**Cricetulus griseus I79_002033 – Alpha-2-macroglobulin receptor-associated protein**

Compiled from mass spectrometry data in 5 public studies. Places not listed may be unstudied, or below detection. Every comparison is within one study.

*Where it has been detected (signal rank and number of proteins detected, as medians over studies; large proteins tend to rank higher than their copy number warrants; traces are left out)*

• CHO-K1GS cells  no. 170 of 4700 (1 study)
• CHO-K1 cells  no. 490 of 4400 (3 studies, 380 to 510)

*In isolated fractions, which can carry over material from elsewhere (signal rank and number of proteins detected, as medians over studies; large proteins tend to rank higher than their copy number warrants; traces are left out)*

• CHO cells, culture medium  no. 36 of 1400 (1 study)
• CHO cells, subcellular fractions pooled  no. 200 of 4600 (1 study)

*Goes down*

• stationary phase (168 h) vs exponential growth phase (96 h), in non-antibody-producing CHO-K1GS cells grown in shake-flask culture: 1.9× (n=4)